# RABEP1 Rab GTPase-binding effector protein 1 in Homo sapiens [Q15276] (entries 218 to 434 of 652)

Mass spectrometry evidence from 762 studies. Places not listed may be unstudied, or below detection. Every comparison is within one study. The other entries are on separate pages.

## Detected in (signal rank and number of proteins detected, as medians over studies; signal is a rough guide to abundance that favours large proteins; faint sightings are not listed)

* T24 cells | no. 2700 of 7700 (2 studies, 1100 to 4200)
* monocyte-derived macrophages | no. 2300 of 5700 (5 studies, 1600 to 3900)
* OCI-AML2 cells | no. 2400 of 6100 (1 study)
* SW480 and SW620 cells | no. 1800 of 3700 (1 study)
* DAOY cells | no. 2400 of 5900 (2 studies, 1500 to 3300)
* coronary artery endothelial cells | no. 2100 of 4700 (3 studies, 2000 to 3100)
* KM12L4a cells | no. 2300 of 5600 (1 study)
* UT-7 cells | no. 2400 of 5900 (1 study)
* LNCaP AI cells | no. 2600 of 6700 (1 study)
* skin fibroblasts | no. 2100 of 4500 (5 studies, 1500 to 3400)
* A375 cells | no. 2400 of 6000 (11 studies, middle half 2300 to 3200)
* Purkinje cells | no. 1800 of 3400 (1 study)
* skeletal muscle myotubes | no. 1800 of 3400 (2 studies, 1500 to 2100)
* MCF-7 cells | no. 2500 of 6500 (16 studies, middle half 1400 to 3300)
* kidney | no. 2100 of 4200 (2 studies, 1400 to 2700)
* ML-2 cells | no. 2400 of 5800 (1 study)
* synovial fibroblasts | no. 2000 of 4100 (2 studies, 1200 to 2800)
* liver spheroids | no. 2500 of 5900 (1 study)
* Burkitt lymphoma tumor | no. 2200 of 4900 (1 study)
* QBI-293 cells | no. 2700 of 7000 (1 study)
* chronic lymphocytic leukemia cells | no. 2000 of 3800 (3 studies, 1500 to 2800)
* HEK293 cells | no. 2600 of 6800 (36 studies, middle half 2100 to 3600)
* SK-N-SH cells | no. 1800 of 3300 (1 study)
* microglia | no. 2700 of 7200 (1 study)
* EOL-1 cells | no. 2500 of 5900 (1 study)
* stem cell-derived cerebral organoids | no. 2400 of 5600 (1 study)
* K562 cells | no. 2700 of 6900 (14 studies, middle half 1900 to 3700)
* HEL92.1.7 cells | no. 2500 of 5800 (1 study)
* iPSC-derived astrocytes | no. 2700 of 6900 (3 studies, 1400 to 2900)
* iPSC-derived macrophages | no. 2400 of 5300 (3 studies, 2000 to 3200)
* cervical squamous cell carcinoma cells | no. 2700 of 6300 (1 study)
* HEK293T cells | no. 2500 of 5800 (33 studies, middle half 1800 to 3300)
* skeletal muscle | no. 1800 of 2900 (4 studies, 1100 to 2700)
* metastatic pancreatic ductal adenocarcinoma tumor | no. 2800 of 7000 (1 study)
* BJ-5ta cells | no. 2700 of 6400 (1 study)
* TT cells | no. 3000 of 8100 (1 study)
* MV4-11 cells | no. 2800 of 6700 (5 studies, 2400 to 3800)
* BT-474 cells | no. 2600 of 5800 (4 studies, 1700 to 3900)
* cardiac endothelial cells | no. 3100 of 8400 (1 study)
* A549 cells | no. 2900 of 7300 (17 studies, middle half 1900 to 3800)
* UPMM3 cells | no. 1900 of 3200 (1 study)
* HEK293T cells (Homo sapiens with Severe acute respiratory syndrome coronavirus 2) | no. 2500 of 5200 (1 study)
* LP-1 cells | no. 3100 of 8100 (1 study)
* HaCaT cells (Homo sapiens with Human alphaherpesvirus 1) | no. 2600 of 5800 (1 study)
* SW620 cells | no. 2800 of 6800 (3 studies, 1500 to 3400)
* liver | no. 2700 of 6000 (5 studies, 1500 to 3300)
* stem cell-derived islets | no. 2400 of 4700 (1 study)
* mature monocyte-derived dendritic cells (Homo sapiens with human herpesvirus 1) | no. 2100 of 3800 (1 study)
* Flp-In 293 cells | no. 3000 of 7700 (1 study)
* HK-2 cells (Homo sapiens with Severe acute respiratory syndrome coronavirus 2) | no. 2300 of 4300 (1 study)
* Jurkat cells | no. 2800 of 6700 (12 studies, middle half 1900 to 3700)
* AML cells | no. 2700 of 5800 (4 studies, 720 to 3500)
* left ventricle | no. 2500 of 5000 (5 studies, 1900 to 2800)
* Huh7 cells (Homo sapiens with SARS coronavirus) | no. 2800 of 6500 (1 study)
* dental pulp stem cells | no. 2300 of 4400 (1 study)
* iPSC-derived myoblasts | no. 2700 of 5700 (1 study)
* H1299 cells | no. 3000 of 7300 (3 studies, 2100 to 5200)
* Huh7 cells | no. 3100 of 7600 (7 studies, 500 to 4500)
* HMEC-1 cells | no. 2100 of 3300 (1 study)
* AsPC-1 cells | no. 2900 of 6700 (1 study)
* SW1990 cells | no. 3000 of 7000 (1 study)
* LS180 cells | no. 3700 of 11000 (1 study)
* U2OS cells | no. 3100 of 7400 (9 studies, middle half 2200 to 4100)
* KCNR cells | no. 3300 of 8700 (1 study)
* aortic endothelial cells | no. 2800 of 6100 (2 studies, 1900 to 3800)
* neural stem cells | no. 3300 of 8400 (2 studies, 3100 to 3500)
* pericytes (Homo sapiens with Severe acute respiratory syndrome coronavirus 2) | no. 2900 of 6500 (1 study)
* HCT116 cells | no. 2800 of 6300 (17 studies, middle half 1900 to 3700)
* SIG-M5 cells | no. 2700 of 5800 (1 study)
* CD4+CCR6+ T cells | no. 2500 of 5000 (1 study)
* iPSC-derived midbrain dopaminergic neurons | no. 3000 of 6800 (2 studies, 2500 to 3400)
* SW480 cells | no. 3000 of 6900 (7 studies, 1700 to 5000)
* breast | no. 3000 of 6600 (2 studies)
* Huh7 cells (Homo sapiens with Severe acute respiratory syndrome coronavirus 2) | no. 2800 of 5900 (2 studies, 2700 to 2900)
* NT2 cells | no. 2800 of 6100 (2 studies, 880 to 4800)
* CD3+ T cells | no. 2000 of 3100 (1 study)
* A375R cells | no. 2800 of 5600 (1 study)
* lung | no. 3100 of 7300 (4 studies, 2800 to 4000)
* HGEK-16 gingival keratinocytes (Homo sapiens with Aggregatibacter actinomycetemcomitans) | no. 2100 of 3300 (1 study)
* PANC-1 cells | no. 3100 of 7200 (4 studies, 1000 to 4800)
* pericytes (Homo sapiens with Human immunodeficiency virus 1 with Severe acute respiratory syndrome coronavirus 2) | no. 3000 of 6500 (1 study)
* NCI-H1975 cells | no. 3300 of 7900 (1 study)
* dentate gyrus | no. 2600 of 4900 (1 study)
* kidney tubules | no. 2600 of 5000 (1 study)
* Kasumi-1 cells | no. 2700 of 5000 (2 studies, 1900 to 3400)
* HGEK-16 gingival keratinocytes | no. 2100 of 3100 (1 study)
* Huh7 cells (Homo sapiens with MERS coronavirus) | no. 3100 of 6900 (1 study)
* high-grade glioma | no. 2500 of 4600 (1 study)
* neutrophils | no. 2000 of 2900 (3 studies, 520 to 3200)
* spleen | no. 2100 of 3200 (1 study)
* VCaP cells | no. 3000 of 6300 (2 studies, 2100 to 3800)
* mammary epithelial and breast cancer cell lines | no. 2500 of 4300 (1 study)
* AC16 cells | no. 3000 of 6500 (2 studies, 2900 to 3200)
* MAST109 cells | no. 3500 of 8700 (1 study)
* HFF-1 cells | no. 2800 of 5400 (3 studies, 2000 to 3400)
* HT-29 cells | no. 3500 of 8300 (4 studies, 1100 to 6300)
* SKM-1 cells | no. 3000 of 6000 (1 study)
* pancreatic cancer cells | no. 3200 of 7000 (2 studies, 3000 to 3400)
* low-grade serous ovarian carcinoma cell lines | no. 2800 of 5500 (1 study)
* OVCAR-8 cells | no. 3000 of 6300 (2 studies, 2000 to 4100)
* skin | no. 2300 of 3400 (3 studies, 1300 to 3700)
* myotubes | no. 2700 of 4800 (1 study)
* PLB-985 cells | no. 3000 of 5900 (1 study)
* cardiac organoids | no. 3100 of 6600 (1 study)
* HBEC3-KT cells | no. 2600 of 4600 (1 study)
* OMM2.5 cells | no. 2200 of 3400 (1 study)
* Mast97 cells | no. 3600 of 8700 (1 study)
* bone marrow mesenchymal stromal cells | no. 3000 of 5800 (1 study)
* HGEK-16 gingival keratinocytes (Homo sapiens with Aggregatibacter aphrophilus) | no. 2200 of 3300 (1 study)
* T-REx-293 cells | no. 3300 of 7100 (2 studies, 2200 to 4400)
* SUM159PT cells | no. 3000 of 6000 (4 studies, 1900 to 3600)
* cultured breast cell line | no. 3300 of 6900 (1 study)
* 22Rv1 cells | no. 3000 of 6000 (5 studies, 1500 to 4500)
* Ewing sarcoma cells | no. 3400 of 7300 (1 study)
* femoral artery | no. 2400 of 3600 (1 study)
* neural progenitor cells | no. 3400 of 7300 (3 studies, 2000 to 3600)
* T cells | no. 2800 of 4900 (2 studies, 1900 to 3600)
* prostate cancer cells | no. 3900 of 9600 (1 study)
* HGEK-16 gingival keratinocytes (Homo sapiens with Aggregatibacter aphrophilus with Aggregatibacter actinomycetemcomitans) | no. 2300 of 3300 (1 study)
* A673 cells | no. 3100 of 5900 (2 studies, 2000 to 4100)
* MIA PaCa-2 cells | no. 3100 of 6100 (7 studies, 950 to 4700)
* blood neutrophils | no. 2700 of 4500 (2 studies, 2600 to 2700)
* placenta barrier model | no. 3300 of 7000 (1 study)
* HaCaT cells | no. 3700 of 8400 (3 studies, 2700 to 4800)
* KARPAS-45 cells | no. 2300 of 3400 (1 study)
* Flp-In T-REx 293 cells | no. 3700 of 8300 (1 study)
* PSN1 cells | no. 3800 of 8900 (1 study)
* pheochromocytoma cells | no. 2400 of 3600 (1 study)
* ME-1 cells | no. 3100 of 5800 (1 study)
* granulosa cells | no. 2900 of 5200 (2 studies, 2200 to 3600)
* Merkel cell carcinoma xenograft tumor (Homo sapiens with Mus musculus) | no. 4200 of 11000 (1 study)
* SiHa cells (Homo sapiens with Human papillomavirus type 16) | no. 2600 of 3900 (1 study)
* MFM223 and MDA-MB-231 cells | no. 3400 of 6900 (1 study)
* SK-N-BE(2) cells (Homo sapiens with Human alphaherpesvirus 3) | no. 3000 of 5600 (1 study)
* MEG-01 cells | no. 3500 of 7300 (2 studies, 2800 to 4100)
* THP-1 macrophages | no. 3000 of 5500 (3 studies, 970 to 3800)
* A549-ACE2 cells (Homo sapiens with Severe acute respiratory syndrome coronavirus 2) | no. 2900 of 5200 (3 studies, 1500 to 3200)
* THP-1 cells | no. 3200 of 6000 (6 studies, 1400 to 4200)
* anterior lens capsule | no. 3000 of 5500 (1 study)
* OPM-2 cells | no. 3700 of 8100 (1 study)
* LX-2 cells | no. 3500 of 7300 (2 studies, 2900 to 4200)
* pancreatic islets | no. 3400 of 6900 (1 study)
* skull bone marrow | no. 2700 of 4300 (1 study)
* tumor pericytes | no. 3100 of 5600 (1 study)
* leukemic stem/progenitor cells | no. 3700 of 7800 (1 study)
* interventricular septum | no. 3100 of 5400 (1 study)
* pericytes | no. 3300 of 6500 (1 study)
* MDA-MB-415 cells | no. 2600 of 4000 (1 study)
* LM3 cells | no. 3000 of 5300 (1 study)
* A549 cells (Homo sapiens with Human adenovirus C serotype 5) | no. 3100 of 5600 (1 study)
* HUVEC-CS cells | no. 3200 of 5900 (1 study)
* monocytes | no. 2600 of 3900 (1 study)
* NB4 cells | no. 3200 of 6000 (1 study)
* HFF-1 cells (Homo sapiens with Human betaherpesvirus 5) | no. 3000 of 5100 (1 study)
* iPSC-derived cardioids | no. 2800 of 4600 (1 study)
* HUVEC | no. 3900 of 8500 (3 studies, 2300 to 4000)
* mobilized peripheral blood CD34+ cells | no. 3800 of 8300 (1 study)
* iPSC-derived midbrain progenitor cells | no. 3400 of 6700 (1 study)
* AMO-1 cells | no. 3100 of 5300 (1 study)
* tonsil | no. 3000 of 5000 (1 study)
* MOLM-13 cells | no. 3700 of 7600 (2 studies, 2700 to 4700)
* adrenal gland | no. 3600 of 6900 (2 studies, 2700 to 4400)
* N/TERT keratinocytes | no. 2900 of 4700 (1 study)
* SK-N-BE(2) cells | no. 3500 of 6600 (2 studies, 3100 to 3900)
* exocrine pancreas | no. 3500 of 6700 (1 study)
* brain microvascular endothelial cells | no. 3000 of 4900 (5 studies, 2600 to 4200)
* JeKo-1 cells | no. 3200 of 5500 (1 study)
* GAMG cells | no. 3600 of 7000 (2 studies, 3000 to 4200)
* endothelial colony forming cells | no. 3900 of 8300 (1 study)
* HL-60 cells | no. 3300 of 5700 (3 studies, 2900 to 3900)
* vertebra | no. 3300 of 5700 (1 study)
* DLD-1 cells | no. 4100 of 8900 (3 studies, 1800 to 4200)
* articular chondrocytes | no. 3700 of 7200 (1 study)
* cholangiocytes | no. 3800 of 7500 (1 study)
* NT2-D1 cells | no. 3100 of 5000 (1 study)
* skull | no. 3100 of 5100 (1 study)
* DU145 cells | no. 3500 of 6200 (2 studies, 3200 to 3700)
* Calu-3 cells (Homo sapiens with Severe acute respiratory syndrome coronavirus 2) | no. 3800 of 7500 (2 studies, 2700 to 5000)
* ovarian tumor | no. 3800 of 7300 (3 studies, 3200 to 3900)
* gingival fibroblasts (Homo sapiens with Human alphaherpesvirus 1) | no. 3200 of 5200 (1 study)
* HEK293A cells | no. 2900 of 4400 (1 study)
* head and neck squamous cell carcinoma tumor | no. 4300 of 9200 (1 study)
* keratinocytes | no. 3000 of 4600 (2 studies, 2600 to 3400)
* KG-1a cells | no. 3400 of 6000 (1 study)
* D283 Med cells | no. 4400 of 9600 (1 study)
* trophoblast stem cells | no. 2900 of 4400 (1 study)
* KG-1 cells | no. 3500 of 6000 (1 study)
* naive T cells | no. 3300 of 5400 (1 study)
* HMC3 cells | no. 4000 of 8100 (2 studies, 2700 to 5300)
* pancreatic stellate cells | no. 2900 of 4200 (1 study)
* A1847 cells | no. 3000 of 4400 (1 study)
* HEK293 Flp-In cells | no. 4100 of 8400 (1 study)
* vertebra bone marrow | no. 3300 of 5400 (1 study)
* MNT-1 cells | no. 3400 of 5800 (2 studies, 2300 to 4500)
* SK-N-SH cells (Homo sapiens with Severe acute respiratory syndrome coronavirus 2) | no. 3100 of 4600 (1 study)
* hESC-derived organoids | no. 3800 of 7200 (1 study)
* colon goblet cells | no. 3700 of 6800 (1 study)
* colorectal tumor | no. 4500 of 10000 (1 study)
* Mono-Mac-6 cells | no. 3500 of 6000 (1 study)
* HepG2 cells | no. 4100 of 8000 (10 studies, middle half 3100 to 4600)
* colorectal cancer organoids | no. 3600 of 6300 (2 studies, 3500 to 3700)
* RPMI 8226 cells | no. 3200 of 4900 (1 study)
* BE(2)-C cells | no. 3400 of 5400 (2 studies, 2100 to 4600)
* bronchial epithelial cells (Homo sapiens with Severe acute respiratory syndrome-related coronavirus) | no. 3400 of 5400 (1 study)
* bronchial epithelial cells | no. 3400 of 5500 (1 study)
* A549-ACE2 cells (Homo sapiens with Severe acute respiratory syndrome-related coronavirus) | no. 3200 of 4800 (1 study)
* esophagus | no. 3600 of 6000 (1 study)
* EA.hy926 cells | no. 4100 of 7900 (2 studies, 4000 to 4100)
* U-87 MG cells | no. 4100 of 7900 (2 studies, 3300 to 4800)
* T2 cells | no. 3100 of 4700 (1 study)
* liver endothelial cells | no. 4200 of 8400 (1 study)
* liver sinusoidal endothelial cells | no. 3800 of 6800 (1 study)
* ovarian carcinoma | no. 3100 of 4400 (1 study)
* hepatocytes | no. 3100 of 4500 (1 study)
* prostate cancer organoids | no. 3900 of 7100 (1 study)
* MelJuSo cells | no. 3800 of 6700 (1 study)
* astrocytes (Homo sapiens with Severe acute respiratory syndrome coronavirus 2) | no. 3500 of 5600 (1 study)